Title: CUGBP, Elav-like family member 5 (Celf5), Mus musculus

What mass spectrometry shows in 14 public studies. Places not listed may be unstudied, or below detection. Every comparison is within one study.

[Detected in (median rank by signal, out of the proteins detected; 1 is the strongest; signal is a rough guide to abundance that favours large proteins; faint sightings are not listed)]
- hippocampus [#2900 of 7300 (5 studies, 2600 to 4500)]
- primary neurons [#3700 of 9200 (1 study)]
- cerebral cortex [#3400 of 7000 (3 studies, 2900 to 3500)]
- brain [#3700 of 6600 (3 studies, 3400 to 4500)]
- striatum [#3900 of 7200 (2 studies, 3900 to 4000)]
- hippocampal neurons [#5100 of 8000 (1 study)]

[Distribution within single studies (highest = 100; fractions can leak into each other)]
- hippocampus 100, frontal cortex 98, olfactory bulb 76, septum 60, down to cerebellum 10

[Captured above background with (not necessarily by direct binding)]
- UV cross-linked vs non-cross-linked, wild type — RNA-bound peptides from brain cells of 12-week-old wild-type and R6/2 Huntington's disease model mice — quantified only in WT UV (n=5)
- UV cross-linked vs non-cross-linked, R6/2 model — RNA-bound peptides from brain cells of 12-week-old wild-type and R6/2 Huntington's disease model mice — quantified only in HD UV (n=5)

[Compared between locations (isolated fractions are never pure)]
- cerebellum vs frontal cortex — Mus musculus — 8.7x lower (n=8)

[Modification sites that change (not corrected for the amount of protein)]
- S31 phosphorylation (D3Z4C5): pilocarpine-induced status epilepticus vs mock treatment, both 4 h after, diazepam given to both — hippocampus of adult male C57BL/6N mice — 3.6x higher (n=4)
- S38 phosphorylation (D3Z4K9): pilocarpine-induced status epilepticus vs mock treatment, 4 h, both given diazepam — hippocampus of adult male C57BL/6N mice — 2.6x higher (n=4)